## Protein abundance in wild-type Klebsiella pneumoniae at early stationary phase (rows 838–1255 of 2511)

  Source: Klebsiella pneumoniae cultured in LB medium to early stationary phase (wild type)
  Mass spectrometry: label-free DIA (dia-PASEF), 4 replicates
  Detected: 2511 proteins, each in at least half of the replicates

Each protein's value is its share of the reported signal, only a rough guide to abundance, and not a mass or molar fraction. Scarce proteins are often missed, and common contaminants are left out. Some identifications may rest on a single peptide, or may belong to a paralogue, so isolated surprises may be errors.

838. fadB Fatty acid oxidation complex subunit alpha	0.019%
839. coaD Phosphopantetheine adenylyltransferase	0.019%
840. KPHS_20830 Putative HNH nuclease YajD	0.019%
841. KPHS_37570 Phosphoesterase	0.019%
842. KPHS_09630 Amidotransferase	0.019%
843. KPHS_06610 Glucosamine-fructose-6-phosphate aminotransferase	0.019%
844. KPHS_50670 Biotin sulfoxide reductase	0.019%
845. KPHS_15300 ROK family transcriptional regulator	0.019%
846. KPHS_14190 Inhibitor of vertebrate lysozyme	0.018%
847. KPHS_07380 Transcriptional regulatory protein	0.018%
848. KPHS_36900 UPF0352 protein KPHS_36900	0.018%
849. KPHS_25110 Heat shock protein	0.018%
850. murA UDP-N-acetylglucosamine 1-carboxyvinyltransferase	0.018%
851. KPHS_21240 Periplasmic protein	0.018%
852. KPHS_44240 Peptidase M48 domain-containing protein	0.018%
853. KPHS_46540 Major facilitator superfamily hexuronate transport protein	0.018%
854. KPHS_04440 Cell envelope opacity-associated protein A	0.018%
855. KPHS_44450 Galactose-proton symport of transport system	0.018%
856. gmk Guanylate kinase	0.018%
857. ppc Phosphoenolpyruvate carboxylase	0.018%
858. KPHS_04270 Isovaleryl CoA dehydrogenase	0.018%
859. KPHS_17060 serine-type D-Ala-D-Ala carboxypeptidase	0.018%
860. mpl UDP-N-acetylmuramate--L-alanyl-gamma-D-glutamyl-meso-2,6-diaminoheptandioate ligase	0.018%
861. KPHS_50320 KDG kinase	0.018%
862. argP HTH-type transcriptional regulator ArgP	0.018%
863. fadR Fatty acid metabolism regulator protein	0.018%
864. KPHS_13590 Xylose isomerase-like TIM barrel	0.018%
865. KPHS_05790 Outer membrane lipoprotein Blc	0.018%
866. tpx Thiol peroxidase	0.018%
867. smpB SsrA-binding protein	0.018%
868. dadA D-amino acid dehydrogenase	0.018%
869. KPHS_15390 Flavodoxin	0.018%
870. KPHS_26620 Phosphoglycerate transport activator	0.018%
871. KPHS_24270 Dihydromonapterin reductase	0.018%
872. lsrK Autoinducer-2 kinase	0.018%
873. rsmG Ribosomal RNA small subunit methyltransferase G	0.018%
874. dsdA D-serine dehydratase	0.018%
875. KPHS_15940 Galactose-1-phosphate uridylyltransferase	0.018%
876. KPHS_20960 Signal peptide peptidase SppA	0.018%
877. KPHS_09440 Lipoprotein	0.018%
878. deoA Thymidine phosphorylase	0.018%
879. KPHS_21170 Exodeoxyribonuclease III	0.018%
880. KPHS_07050 Protein CreA	0.018%
881. KPHS_49610 DUF2756 family protein	0.018%
882. KPHS_52970 Phosphate transporter subunit	0.018%
883. pepB Peptidase B	0.018%
884. KPHS_16950 L-asparaginase	0.017%
885. KPHS_03700 TetR/AcrR-family trancriptional regulatory protein	0.017%
886. KPHS_37010 OmpK36 porin	0.017%
887. KPHS_21040 Zinc-containing alcohol dehydrogenase superfamily protein	0.017%
888. KPHS_49220 Heat shock protein 15	0.017%
889. KPHS_36210 ATP-binding protein	0.017%
890. mtnN 5'-methylthioadenosine/S-adenosylhomocysteine nucleosidase	0.017%
891. KPHS_02330 Methionine synthase	0.017%
892. KPHS_16500 RND efflux pump membrane fusion protein barrel-sandwich domain-containing protein	0.017%
893. KPHS_44550 Pyridoxal phosphate homeostasis protein	0.017%
894. KPHS_06160 Negative transcriptional regulator of cel operon	0.017%
895. KPHS_25290 Lac repressor	0.017%
896. proA Gamma-glutamyl phosphate reductase	0.017%
897. KPHS_14900 UspA domain-containing protein	0.017%
898. KPHS_20270 Oxidoreductase	0.017%
899. coaA Pantothenate kinase	0.017%
900. nqrC Na(+)-translocating NADH-quinone reductase subunit C	0.017%
901. KPHS_47410 Toluene tolerance protein Ttg2D	0.017%
902. KPHS_44650 peptidoglycan lytic exotransglycosylase	0.017%
903. ilvD Dihydroxy-acid dehydratase	0.017%
904. KPHS_05140 Hydroxylase for synthesis of 2-methylthio-cis-ribozeatin in tRNA	0.017%
905. KPHS_25100 Uncharacterized protein	0.017%
906. KPHS_11040 DUF3251 domain-containing protein	0.017%
907. recD RecBCD enzyme subunit RecD	0.017%
908. rppH RNA pyrophosphohydrolase	0.017%
909. KPHS_39790 NAD(P)-binding and ATP-binding acyl-CoA synthetase	0.017%
910. KPHS_49850 Ribosomal RNA small subunit methyltransferase D	0.017%
911. aroE Shikimate dehydrogenase (NADP(+))	0.017%
912. KPHS_42470 Bifunctional adenosylcobalamin biosynthesis protein	0.017%
913. KPHS_41030 Nicotinamide-nucleotide amidohydrolase PncC	0.017%
914. KPHS_13060 YdgH/BhsA/McbA-like domain-containing protein	0.017%
915. rsmC Ribosomal RNA small subunit methyltransferase C	0.017%
916. KPHS_23810 Phenylacetic acid degradation protein, putative transferase	0.017%
917. KPHS_52900 6-phosphogluconate phosphatase	0.017%
918. rapA RNA polymerase-associated protein RapA	0.016%
919. KPHS_39910 SMP-30/Gluconolactonase/LRE-like region domain-containing protein	0.016%
920. glpB Anaerobic glycerol-3-phosphate dehydrogenase subunit B	0.016%
921. KPHS_26580 Dehydrogenase	0.016%
922. KPHS_14250 3-oxoacyl-(Acyl-carrier-protein) reductase	0.016%
923. KPHS_24450 IclR family transcriptional regulator	0.016%
924. KPHS_11570 Acyl-CoA thioesterase II	0.016%
925. KPHS_38810 Neutral zinc metallopeptidase	0.016%
926. KPHS_45720 Esterase YqiA	0.016%
927. KPHS_49290 S1 motif domain-containing protein	0.016%
928. KPHS_27050 NADH:flavin oxidoreductase/NADH oxidase	0.016%
929. rlpA Endolytic peptidoglycan transglycosylase RlpA	0.016%
930. KPHS_47460 Arabinose 5-phosphate isomerase	0.016%
931. KPHS_04840 DgaE family pyridoxal phosphate-dependent ammonia lyase	0.016%
932. KPHS_32130 Transcriptional regulator NarL	0.016%
933. KPHS_30720 Metal-dependent amidase/aminoacylase/carboxypeptidase	0.016%
934. murD UDP-N-acetylmuramoylalanine--D-glutamate ligase	0.016%
935. KPHS_17100 Hydrolase	0.016%
936. KPHS_52660 DUF3748 domain-containing protein	0.016%
937. hisG ATP phosphoribosyltransferase	0.016%
938. fumC Fumarate hydratase class II	0.016%
939. ftsN Cell division protein FtsN	0.016%
940. KPHS_08370 Pyruvate dehydrogenase complex repressor	0.016%
941. KPHS_15650 Succinate dehydrogenase hydrophobic membrane anchor subunit	0.016%
942. KPHS_47510 RNA polymerase sigma-54 factor	0.016%
943. infA Translation initiation factor IF-1	0.016%
944. KPHS_26200 Major myo-inositol transporter	0.016%
945. ureC Urease subunit alpha	0.016%
946. clpX ATP-dependent Clp protease ATP-binding subunit ClpX	0.016%
947. KPHS_14060 Oxidoreductase	0.016%
948. xseB Exodeoxyribonuclease 7 small subunit	0.016%
949. udk Uridine kinase	0.016%
950. murG UDP-N-acetylglucosamine--N-acetylmuramyl-(pentapeptide) pyrophosphoryl-undecaprenol N-acetylglucosamine transferase	0.016%
951. KPHS_04740 UPF0307 protein KPHS_04740	0.016%
952. KPHS_37200 CinA-like protein	0.016%
953. KPHS_04110 tRNA threonylcarbamoyladenosine biosynthesis protein TsaE	0.016%
954. KPHS_50920 Regulator of xyl operon	0.016%
955. KPHS_16170 Pectinesterase	0.016%
956. KPHS_47870 dTTP/UTP pyrophosphatase	0.016%
957. KPHS_02290 Malate synthase	0.016%
958. sthA Soluble pyridine nucleotide transhydrogenase	0.016%
959. lptE LPS-assembly lipoprotein LptE	0.016%
960. gatZ D-tagatose-1,6-bisphosphate aldolase subunit GatZ	0.016%
961. bamC Outer membrane protein assembly factor BamC	0.016%
962. metJ Met repressor	0.016%
963. KPHS_10980 Sec translocon accessory complex subunit YajC	0.016%
964. KPHS_43550 Major type 1 subunit fimbrin (Pilin)	0.016%
965. nanE Putative N-acetylmannosamine-6-phosphate 2-epimerase	0.016%
966. KPHS_19610 Ribonuclease E	0.016%
967. fadJ Fatty acid oxidation complex subunit alpha	0.015%
968. KPHS_13720 LacI-family bacterial regulatory protein	0.015%
969. lolA Outer-membrane lipoprotein carrier protein	0.015%
970. KPHS_07820 Transcriptional regulator SgrR	0.015%
971. yaaA DNA-binding and peroxide stress resistance protein YaaA	0.015%
972. KPHS_52930 Xylanase	0.015%
973. hemC Porphobilinogen deaminase	0.015%
974. KPHS_30670 ABC transporter periplasmic binding protein	0.015%
975. KPHS_23460 DeoR transcriptional regulator	0.015%
976. KPHS_29300 S-(hydroxymethyl)glutathione dehydrogenase	0.015%
977. KPHS_13070 Transcriptional activator of cad operon	0.015%
978. KPHS_18380 OmpK35 protein	0.015%
979. KPHS_14330 Sugar-binding domain protein	0.015%
980. KPHS_32080 Nitrate reductase 1, Fe-S (Beta) subunit	0.015%
981. KPHS_24770 Serine protease	0.015%
982. guaA GMP synthase [glutamine-hydrolyzing]	0.015%
983. KPHS_51680 Flavodoxin/ferredoxin--NADP reductase	0.015%
984. KPHS_09810 4-aminobutyrate aminotransferase	0.015%
985. KPHS_31550 Phospho-2-dehydro-3-deoxyheptonate aldolase	0.015%
986. cmoA Carboxy-S-adenosyl-L-methionine synthase	0.015%
987. KPHS_07570 Dihydrofolate reductase	0.015%
988. KPHS_04640 D-ribose transport system periplasmic binding component	0.015%
989. fabA 3-hydroxydecanoyl-[acyl-carrier-protein] dehydratase	0.015%
990. zapE Cell division protein ZapE	0.015%
991. nsrR HTH-type transcriptional repressor NsrR	0.015%
992. KPHS_06550 Sigma-54 dependent transcriptional regulator	0.015%
993. bamA Outer membrane protein assembly factor BamA	0.015%
994. KPHS_42590 Cobalt-precorrin-6Y C(15)-methyltransferase	0.015%
995. KPHS_39960 Iron-regulated membrane protein	0.015%
996. KPHS_05900 JmjC domain-containing protein	0.015%
997. KPHS_18210 Lipid transporter ATP-binding/permease protein	0.015%
998. KPHS_44120 D-3-phosphoglycerate dehydrogenase	0.015%
999. KPHS_p201210 Uncharacterized protein	0.015%
1000. KPHS_33360 Slp family lipoprotein	0.015%
1001. KPHS_36050 LacI family sugar-binding transcriptional regulator	0.015%
1002. KPHS_15900 Phospho-2-dehydro-3-deoxyheptonate aldolase	0.015%
1003. folD Bifunctional protein FolD	0.015%
1004. rnc Ribonuclease 3	0.015%
1005. KPHS_02800 YjbQ family protein	0.015%
1006. KPHS_31750 Phosphofructokinase	0.015%
1007. KPHS_08570 Multicopper oxidase CueO	0.014%
1008. KPHS_24810 Zn-dependent carboxypeptidase	0.014%
1009. deaD ATP-dependent RNA helicase DeaD	0.014%
1010. parE DNA topoisomerase 4 subunit B	0.014%
1011. KPHS_19910 TetR/AcrR-family trancriptional regulatory protein	0.014%
1012. KPHS_15420 Esterase YbfF	0.014%
1013. KPHS_34020 Enzyme	0.014%
1014. KPHS_12100 Cys-tRNA(Pro)/Cys-tRNA(Cys) deacylase	0.014%
1015. KPHS_14460 isochorismate synthase	0.014%
1016. KPHS_50210 Glutathione-disulfide reductase	0.014%
1017. yidC Membrane protein insertase YidC	0.014%
1018. KPHS_42080 (D)-glucarate dehydratase 2	0.014%
1019. hldE Bifunctional protein HldE	0.014%
1020. KPHS_02300 Isocitrate lyase	0.014%
1021. murI Glutamate racemase	0.014%
1022. KPHS_45530 Biopolymer transport protein ExbB	0.014%
1023. KPHS_10370 ATP-binding component of leucine transport	0.014%
1024. KPHS_50130 Phosphate transporter	0.014%
1025. KPHS_51980 Carboxymuconolactone decarboxylase-like domain-containing protein	0.014%
1026. KPHS_09490 LysR family transcriptional regulator	0.014%
1027. KPHS_23340 Zinc-binding oxidoreductase	0.014%
1028. mraZ Transcriptional regulator MraZ	0.014%
1029. KPHS_28200 GNAT family transcriptional regulator	0.014%
1030. lipB Octanoyltransferase	0.014%
1031. KPHS_26600 LysR family transcriptional regulator	0.014%
1032. KPHS_08170 UDP-3-O-acyl-N-acetylglucosamine deacetylase	0.014%
1033. KPHS_18230 Winged helix-turn-helix domain-containing protein	0.014%
1034. mnmE tRNA modification GTPase MnmE	0.014%
1035. lsrA Autoinducer 2 import ATP-binding protein LsrA	0.014%
1036. tmk Thymidylate kinase	0.014%
1037. KPHS_40620 Aldehyde dehydrogenase B (Lactaldehyde dehydrogenase)	0.014%
1038. KPHS_18800 Extracellular solute-binding protein	0.014%
1039. KPHS_24370 Fumarate and nitrate reduction regulatory protein	0.014%
1040. KPHS_39700 RNA polymerase sigma factor RpoE	0.014%
1041. KPHS_02760 Replicative DNA helicase	0.014%
1042. KPHS_29100 Protease	0.014%
1043. KPHS_09330 Lysine decarboxylase 2, constitutive	0.014%
1044. zntB Zinc transport protein ZntB	0.014%
1045. KPHS_16760 Outer membrane protein X	0.014%
1046. htpX Protease HtpX	0.014%
1047. KPHS_33680 YebV family protein	0.014%
1048. dxs 1-deoxy-D-xylulose-5-phosphate synthase	0.014%
1049. KPHS_28370 Formate dehydrogenase, nitrate inducible, alpha subunit, selenocysteine-containing	0.014%
1050. bepA Beta-barrel assembly-enhancing protease	0.014%
1051. KPHS_10900 Phosphotransferase system, lactose/cellobiose-specific IIB subunit	0.013%
1052. rlmG Ribosomal RNA large subunit methyltransferase G	0.013%
1053. KPHS_p201510 Mediator of plasmid stability	0.013%
1054. pcnB Poly(A) polymerase I	0.013%
1055. KPHS_28520 Cryptic nitrate reductase 2 beta subunit	0.013%
1056. KPHS_50990 Glutathione S-transferase	0.013%
1057. KPHS_32990 Formate C-acetyltransferase	0.013%
1058. KPHS_23640 Phenylacetaldehyde dehydrogenase	0.013%
1059. KPHS_33860 Phosphogluconate dehydratase	0.013%
1060. sbcC Nuclease SbcCD subunit C	0.013%
1061. KPHS_23530 Pyruvate-flavodoxin oxidoreductase	0.013%
1062. dxr 1-deoxy-D-xylulose 5-phosphate reductoisomerase	0.013%
1063. KPHS_31830 Uncharacterized protein YciY	0.013%
1064. pdxH Pyridoxine/pyridoxamine 5'-phosphate oxidase	0.013%
1065. cutC PF03932 family protein CutC	0.013%
1066. KPHS_47360 Octaprenyl-diphosphate synthase	0.013%
1067. pdxJ Pyridoxine 5'-phosphate synthase	0.013%
1068. trmA tRNA/tmRNA (uracil-C(5))-methyltransferase	0.013%
1069. tsaD tRNA N6-adenosine threonylcarbamoyltransferase	0.013%
1070. KPHS_46650 LysR family transcriptional regulator	0.013%
1071. dedA DedA family protein	0.013%
1072. KPHS_51320 Glucuronic acid transferase	0.013%
1073. ldh L-lactate dehydrogenase	0.013%
1074. KPHS_40600 Polyketide cyclase/dehydrase family protein	0.013%
1075. KPHS_16880 Periplasmic binding protein/LacI transcriptional regulator	0.013%
1076. thyA Thymidylate synthase	0.013%
1077. KPHS_13760 Permease	0.013%
1078. epd D-erythrose-4-phosphate dehydrogenase	0.013%
1079. mnmA tRNA-specific 2-thiouridylase MnmA	0.013%
1080. rlmD 23S rRNA (uracil(1939)-C(5))-methyltransferase RlmD	0.013%
1081. KPHS_p100030 Uncharacterized protein	0.013%
1082. cbiD Cobalt-precorrin-5B C(1)-methyltransferase	0.013%
1083. KPHS_00080 D-ribose transporter ATP binding protein	0.013%
1084. KPHS_09230 Zinc metalloprotease	0.013%
1085. KPHS_34130 Trehalose-6-phosphate synthase	0.013%
1086. KPHS_05220 Xylose isomerase-like TIM barrel domain-containing protein	0.013%
1087. lhgD L-2-hydroxyglutarate dehydrogenase	0.013%
1088. KPHS_17070 DNA-binding transcriptional repressor DeoR	0.013%
1089. KPHS_45420 Aminotransferase	0.013%
1090. recG ATP-dependent DNA helicase RecG	0.013%
1091. argB Acetylglutamate kinase	0.013%
1092. tdcD Propionate kinase	0.013%
1093. hisF Imidazole glycerol phosphate synthase subunit HisF	0.013%
1094. glgB 1,4-alpha-glucan branching enzyme GlgB	0.013%
1095. KPHS_13920 Mg2+ transport ATPase, P-type 1	0.013%
1096. KPHS_44070 FAD-binding domain-containing protein	0.013%
1097. KPHS_42670 Propanediol utilization: polyhedral bodies	0.013%
1098. KPHS_11030 Nucleoside-specific channel-forming protein Tsx	0.013%
1099. KPHS_39320 Iron-sulfur cluster assembly scaffold protein IscU	0.012%
1100. KPHS_18780 Sulfurtransferase	0.012%
1101. cmoM tRNA 5-carboxymethoxyuridine methyltransferase	0.012%
1102. fmt Methionyl-tRNA formyltransferase	0.012%
1103. secB Protein-export protein SecB	0.012%
1104. adk Adenylate kinase	0.012%
1105. KPHS_07300 Riboflavin biosynthesis protein	0.012%
1106. KPHS_48390 Trk system potassium uptake protein TrkA	0.012%
1107. cca Multifunctional CCA protein	0.012%
1108. KPHS_42800 Propanol dehydrogenase	0.012%
1109. rep ATP-dependent DNA helicase Rep	0.012%
1110. rcsF Outer membrane lipoprotein RcsF	0.012%
1111. KPHS_14670 Inositol-1-monophosphatase	0.012%
1112. clcA H(+)/Cl(-) exchange transporter ClcA	0.012%
1113. KPHS_21680 Pseudouridine synthase	0.012%
1114. damX Cell division protein DamX	0.012%
1115. cobB NAD-dependent protein deacylase	0.012%
1116. KPHS_47010 N-acetyltransferase domain-containing protein	0.012%
1117. KPHS_09860 KpLE2 phage-like element, putative methyltransferase	0.012%
1118. ftsL Cell division protein FtsL	0.012%
1119. leuC 3-isopropylmalate dehydratase large subunit	0.012%
1120. proB Glutamate 5-kinase	0.012%
1121. queA S-adenosylmethionine:tRNA ribosyltransferase-isomerase	0.012%
1122. KPHS_19260 PhoH family protein	0.012%
1123. KPHS_37130 Glycerol-3-phosphate dehydrogenase	0.012%
1124. KPHS_50890 D-xylose ABC superfamily ATP binding cassette transporter, binding protein	0.012%
1125. KPHS_41130 DNA-binding transcriptional repressor SrlR	0.012%
1126. KPHS_50540 Dipeptide transporter ATP-binding subunit	0.012%
1127. truA tRNA pseudouridine synthase A	0.012%
1128. KPHS_06110 2-hydroxyglutaryl-CoA dehydratase	0.012%
1129. KPHS_03990 Succinate dehydrogenase iron-sulfur subunit	0.012%
1130. KPHS_05300 Protein IolH	0.012%
1131. KPHS_17970 Cysteine/glutathione ABC transporter membrane/ATP-binding component	0.012%
1132. KPHS_42300 L-1,2-propanediol oxidoreductase	0.012%
1133. ntrC DNA-binding transcriptional regulator NtrC	0.012%
1134. astB N-succinylarginine dihydrolase	0.012%
1135. KPHS_44080 2-octaprenyl-6-methoxyphenyl hydroxylase	0.012%
1136. KPHS_33270 UPF0260 protein KPHS_33270	0.012%
1137. KPHS_36820 Pseudouridine synthase	0.012%
1138. KPHS_42330 Fucose permease	0.012%
1139. KPHS_32880 Acetyltransferase	0.012%
1140. nusG Transcription termination/antitermination protein NusG	0.012%
1141. KPHS_19640 7-methyl-GTP pyrophosphatase	0.012%
1142. KPHS_44360 Short chain dehydrogenase	0.012%
1143. KPHS_25840 Propionate 3-nitronate monooxygenase	0.012%
1144. KPHS_33190 Alanine racemase	0.012%
1145. KPHS_30690 Malate/lactate/ureidoglycolate dehydrogenase	0.012%
1146. KPHS_35720 Transposase	0.012%
1147. KPHS_12970 Citrate synthase	0.012%
1148. ilvE Branched-chain-amino-acid aminotransferase	0.012%
1149. nth Endonuclease III	0.012%
1150. KPHS_25020 NADP-dependent 3-hydroxy acid dehydrogenase YdfG	0.012%
1151. KPHS_20310 Uncharacterized protein	0.012%
1152. KPHS_13230 LacI-family bacterial regulatory protein	0.012%
1153. menD 2-succinyl-5-enolpyruvyl-6-hydroxy-3-cyclohexene-1-carboxylate synthase	0.012%
1154. KPHS_06880 Hydrolase	0.012%
1155. KPHS_17040 Glutathione S-transferase	0.012%
1156. KPHS_31770 Protein kinase-like protein	0.012%
1157. potA Spermidine/putrescine import ATP-binding protein PotA	0.012%
1158. KPHS_19790 HIT domain-containing protein	0.012%
1159. KPHS_47080 Lipoprotein NlpI	0.011%
1160. KPHS_39680 Periplasmic negative regulator of sigmaE	0.011%
1161. KPHS_46410 Transcriptional regulator LsrR	0.011%
1162. KPHS_22020 Peptide transport periplasmic protein	0.011%
1163. sfsA Sugar fermentation stimulation protein homolog	0.011%
1164. KPHS_04450 Peptidyl-prolyl cis-trans isomerase	0.011%
1165. KPHS_19780 PTS system glucose-specific EIICB component	0.011%
1166. KPHS_49790 4-aminobutyrate aminotransferase	0.011%
1167. lptA Lipopolysaccharide export system protein LptA	0.011%
1168. KPHS_39720 tRNA1(Val) (adenine(37)-N6)-methyltransferase	0.011%
1169. msrB Peptide methionine sulfoxide reductase MsrB	0.011%
1170. KPHS_02430 Pseudouridine synthase	0.011%
1171. KPHS_29840 Cytokinin riboside 5'-monophosphate phosphoribohydrolase	0.011%
1172. ychF Ribosome-binding ATPase YchF	0.011%
1173. ftsB Cell division protein FtsB	0.011%
1174. KPHS_42690 Propanediol utilization: dehydratase, medium subunit	0.011%
1175. rdgC Recombination-associated protein RdgC	0.011%
1176. KPHS_50430 Cellulose biosynthesis protein BcsE	0.011%
1177. KPHS_46310 Enzyme, ferredoxin reductase-like, FAD-linked, NADP-linked	0.011%
1178. KPHS_46190 Glycerol dehydratase	0.011%
1179. gshB Glutathione synthetase	0.011%
1180. KPHS_51180 Divergent polysaccharide deacetylase family protein	0.011%
1181. KPHS_18010 DNA translocase FtsK	0.011%
1182. KPHS_46550 DNA-binding transcriptional repressor ExuR	0.011%
1183. KPHS_43160 Transcriptional regulator	0.011%
1184. KPHS_19770 Hydrolase	0.011%
1185. truD tRNA pseudouridine synthase D	0.011%
1186. KPHS_02590 Maltose/maltodextrin transporter ATP-binding protein	0.011%
1187. glnD Bifunctional uridylyltransferase/uridylyl-removing enzyme	0.011%
1188. purU Formyltetrahydrofolate deformylase	0.011%
1189. dcd dCTP deaminase	0.011%
1190. KPHS_03910 L-lysine 2,3-aminomutase	0.011%
1191. KPHS_06630 Phosphoglycerol transferase I	0.011%
1192. KPHS_51670 Fructose-1,6-bisphosphatase	0.011%
1193. mfd Transcription-repair-coupling factor	0.011%
1194. rlmM Ribosomal RNA large subunit methyltransferase M	0.011%
1195. KPHS_51260 O-antigen polymerase	0.011%
1196. KPHS_11920 Transposase (putative) YhgA-like domain-containing protein	0.011%
1197. KPHS_35220 S-adenosylhomocysteine hydrolase	0.011%
1198. KPHS_14310 Sugar ABC transporter, periplasmic sugar-binding protein	0.011%
1199. KPHS_20060 Putrescine-binding periplasmic protein	0.011%
1200. KPHS_51910 Enoyl reductase (ER) domain-containing protein	0.011%
1201. KPHS_20200 Pseudouridine synthase	0.011%
1202. KPHS_19150 Transcriptional regulator	0.011%
1203. KPHS_02320 Transcriptional repressor IclR	0.011%
1204. KPHS_20600 YbaK/aminoacyl-tRNA synthetase-associated domain-containing protein	0.011%
1205. KPHS_37310 Transferase	0.011%
1206. surE 5'/3'-nucleotidase SurE	0.011%
1207. purC Phosphoribosylaminoimidazole-succinocarboxamide synthase	0.011%
1208. tus DNA replication terminus site-binding protein	0.011%
1209. hisB Histidine biosynthesis bifunctional protein HisB	0.011%
1210. KPHS_46240 Glycerol metabolism operon regulatory protein	0.011%
1211. lpoA Penicillin-binding protein activator LpoA	0.011%
1212. KPHS_00140 Transcriptional regulator	0.011%
1213. KPHS_35490 Lipopolysaccharide O-antigen ABC transport system ATP-binding component	0.011%
1214. KPHS_43820 Transport protein	0.011%
1215. KPHS_22060 Amino acid amidohydrolase	0.011%
1216. KPHS_09610 Acyl-coenzyme A dehydrogenase	0.011%
1217. KPHS_15290 UMP phosphatase	0.011%
1218. KPHS_36060 Ribitol dehydrogenase rbtD	0.011%
1219. KPHS_00860 Cystathionine beta-lyase	0.011%
1220. KPHS_33620 Carboxy-terminal protease	0.011%
1221. KPHS_15460 KDP operon transcriptional regulatory protein KdpE	0.011%
1222. xylA Xylose isomerase	0.011%
1223. nnrD Bifunctional NAD(P)H-hydrate repair enzyme	0.011%
1224. KPHS_00300 Phosphatase	0.011%
1225. purR HTH-type transcriptional repressor PurR	0.011%
1226. ftsI Peptidoglycan D,D-transpeptidase FtsI	0.011%
1227. KPHS_23220 Oxidoreductase	0.01%
1228. KPHS_21000 Acid phosphatase	0.01%
1229. KPHS_39220 Alpha-2-macroglobulin	0.01%
1230. KPHS_02770 Alanine racemase	0.01%
1231. rimO Ribosomal protein uS12 methylthiotransferase RimO	0.01%
1232. eco Ecotin	0.01%
1233. KPHS_51250 Glycosyltransferase	0.01%
1234. prfB Peptide chain release factor 2	0.01%
1235. KPHS_43390 Aldo/keto reductase	0.01%
1236. KPHS_35700 Surface assembly of capsule	0.01%
1237. KPHS_37960 Long-chain fatty acid transport protein	0.01%
1238. KPHS_27070 Cell envelope integrity inner membrane protein TolA	0.01%
1239. KPHS_p101340 Exonuclease	0.01%
1240. KPHS_34490 Cytosine-specific methyltransferase	0.01%
1241. argH Argininosuccinate lyase	0.01%
1242. KPHS_49200 Dehydrogenase	0.01%
1243. KPHS_51360 Glucosyl transferase	0.01%
1244. aroD 3-dehydroquinate dehydratase	0.01%
1245. KPHS_45770 UPF0441 protein KPHS_45770	0.01%
1246. KPHS_48840 Peptidyl-prolyl cis-trans isomerase	0.01%
1247. KPHS_04360 3-dehydro-L-gulonate-6-phosphate decarboxylase	0.01%
1248. KPHS_05250 Helix-turn-helix protein	0.01%
1249. tdcC Threonine/serine transporter TdcC	0.01%
1250. KPHS_p200120 Virulence-associated protein	0.01%
1251. KPHS_51350 3-deoxy-D-manno-octulosonic acid transferase	0.01%
1252. pcm Protein-L-isoaspartate O-methyltransferase	0.01%
1253. fdhD Sulfur carrier protein FdhD	0.01%
1254. KPHS_16240 Amino acid permease	0.01%
1255. KPHS_05000 Trehalose repressor	0.01%